## Bordetella pertussis BP3253 (Conserved exported protein)

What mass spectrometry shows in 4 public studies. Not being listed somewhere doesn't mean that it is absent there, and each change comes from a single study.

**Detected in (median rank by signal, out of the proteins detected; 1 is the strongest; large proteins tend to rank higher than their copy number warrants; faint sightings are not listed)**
cultured cells — #680 of 1500 (3 studies, 670 to 910)

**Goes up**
hfq deletion vs wild type, both in iron-depleted medium, in Bordetella pertussis Tohama I cultured in Steiner-Scholte medium: 2.9-fold (n=4)
iron-depleted vs iron-replete medium, hfq mutant, in Bordetella pertussis Tohama I cultured in Steiner-Scholte medium: quantified only in hfq mutant iron-depleted (n=4)

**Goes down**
hfq deletion vs wild type, both in iron-replete medium, in Bordetella pertussis Tohama I cultured in Steiner-Scholte medium: quantified only in WT iron-replete (n=4)